Plasmodium falciparum PF3D7_1120100 (Phosphoglycerate mutase)

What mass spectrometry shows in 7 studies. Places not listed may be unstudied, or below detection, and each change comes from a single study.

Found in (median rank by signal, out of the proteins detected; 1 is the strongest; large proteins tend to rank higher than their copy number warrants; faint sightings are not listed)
asexual blood stage (Plasmodium falciparum with Homo sapiens) | no. 29 of 5900 (1 study)
stage V gametocytes | no. 24 of 2300 (1 study)
cultured cells | no. 50 of 3500 (3 studies, 41 to 60)
cultured cells (Plasmodium falciparum with Homo sapiens) | no. 280 of 2500 (1 study)
gametocytes | no. 410 of 4300 (1 study)

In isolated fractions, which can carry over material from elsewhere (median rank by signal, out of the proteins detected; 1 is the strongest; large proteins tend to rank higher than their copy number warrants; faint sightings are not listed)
gametocytes, 25-35% sucrose fraction | no. 400 of 1600 (1 study)